**Sus scrofa FASN, Fatty acid synthase**

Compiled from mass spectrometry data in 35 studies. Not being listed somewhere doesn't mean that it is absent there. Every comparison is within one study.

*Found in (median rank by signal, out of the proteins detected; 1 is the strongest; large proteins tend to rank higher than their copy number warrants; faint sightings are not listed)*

  breast	#35 of 2200 (1 study)
  IPEC-J2 cells	#35 of 2000 (1 study)
  pancreatic ductal organoids	#81 of 8300 (1 study)
  IPEC-J2 cells (Sus scrofa with Salmonella enterica)	#44 of 2100 (1 study)
  liver	#68 of 3700 (2 studies, 33 to 100)
  anterior pituitary cells	#94 of 6400 (1 study)
  jejunum (Sus scrofa domesticus with Porcine epidemic diarrhea virus)	#71 of 1300 (1 study)
  lung lower lobe	#120 of 3200 (1 study)
  cerebral cortex	#150 of 4600 (1 study)
  lung upper lobe	#130 of 2900 (1 study)
  caudate nucleus	#200 of 5100 (1 study)
  bladder urothelium	#66 of 490 (1 study)
  jejunum	#120 of 1300 (1 study)
  granulosa cells	#190 of 3700 (2 studies, 190 to 200)
  lung	#270 of 4200 (2 studies, 170 to 360)
  distal colon	#270 of 3200 (1 study)
  cecum	#290 of 3500 (1 study)
  duodenum	#330 of 3500 (1 study)
  peripheral blood mononuclear cells	#320 of 2800 (1 study)
  lung	#320 of 2800 (2 studies, 110 to 520)
  stomach pylorus	#330 of 3000 (1 study)
  right atrium	#500 of 5200 (1 study)
  proximal colon	#410 of 3500 (1 study)
  ileum	#430 of 3300 (1 study)
  jejunum	#450 of 3500 (1 study)
  stomach fundus	#390 of 2400 (1 study)
  endometrium	#590 of 5100 (1 study)
  airway leukocytes	#450 of 2400 (1 study)
  skeletal muscle	#540 of 3000 (1 study)
  pancreas	#790 of 6500 (2 studies, 660 to 910)
  vocal fold	#500 of 1600 (1 study)
  fermented sausage (Sus scrofa with Lactococcus lactis)	#690 of 1900 (1 study)
  left atrium	#1200 of 5200 (1 study)
  heart	#900 of 2400 (1 study)
  artery	#890 of 2100 (1 study)
  right ventricle	#1400 of 5000 (1 study)
  left ventricle	#1500 of 5000 (1 study)
  kidney	#1300 of 3300 (1 study)
  pituitary gland	#2500 of 6400 (1 study)
  longissimus dorsi muscle	#2400 of 5100 (1 study)
  heart left ventricle	#2500 of 3500 (1 study)

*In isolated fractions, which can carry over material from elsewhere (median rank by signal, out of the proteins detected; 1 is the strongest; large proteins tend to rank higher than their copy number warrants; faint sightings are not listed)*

  liver, microsomes	#24 of 1600 (1 study)
  breast, decellularized extracellular matrix	#23 of 1300 (1 study)
  liver, microsomes	#34 of 1800 (1 study)
  liver, cytosol	#33 of 1300 (1 study)
  milk, extracellular vesicles	#46 of 280 (1 study)
  oviductal fluid, extracellular vesicles	#49 of 180 (1 study)
  seminal plasma, extracellular vesicles	#500 of 1800 (1 study)

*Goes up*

  longissimus dorsi muscle of large-body Lijiang pigs | 6 months vs 0 months old, large-body Lijiang pigs | 12x (n=3)

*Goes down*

  liver of 3-day-old wild-type piglets | born to hyperglycemic mothers vs born to normoglycemic mothers | 1.7x (n=9)